Pseudomonas putida Membrane fusion protein (PP_5206)

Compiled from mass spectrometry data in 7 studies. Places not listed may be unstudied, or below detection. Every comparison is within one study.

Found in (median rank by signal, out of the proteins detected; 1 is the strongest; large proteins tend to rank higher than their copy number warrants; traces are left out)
  cultured cells — rank 500 of 1800 (7 studies, 290 to 790)

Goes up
  Pseudomonas putida KT2440 wild-type strain cultures | glucose with acetate vs glucose alone | 1.8x (n=3)
  cells of engineered Pseudomonas putida KT2440 strains | evolved strain LSM1 vs parental strain JE3692, both in glucose minimal medium | 1.6x (n=4)
  Pseudomonas putida KT2440 isoprenol-producing CRISPRi strains | CRISPRi of PP_0812, PP_0815 vs control strain | 1.8x (n=3)

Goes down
  engineered Pseudomonas putida KT2440 strain 2162 cells | gacA deletion vs parent strain | 3.7x (n=4)
  genome-reduced Pseudomonas putida KT2440 SEM1.4 cells grown on acetate minimal medium | acetate-evolved clone vs parental strain, both grown in 100 mM acetate | 13x (n=4)
  genome-reduced Pseudomonas putida KT2440 SEM1.4 cells grown on acetate minimal medium | gacA E197K and fabB L77P double mutant vs parental strain, both grown in 100 mM acetate | 3.8x (n=4)